== Mesocricetus auratus Ddhd2 Phospholipase DDHD2 isoform X3 ==

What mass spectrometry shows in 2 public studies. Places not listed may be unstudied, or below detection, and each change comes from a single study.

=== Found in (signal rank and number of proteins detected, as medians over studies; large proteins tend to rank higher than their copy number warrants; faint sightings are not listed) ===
• inferior colliculus — #2400 of 5000 (1 study)
• BHK-21 cells — #3500 of 7000 (1 study)

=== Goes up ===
• hamster BHK-21 fibroblast cells; 4 °C cold exposure vs 37 °C: 1.3-fold (n=4)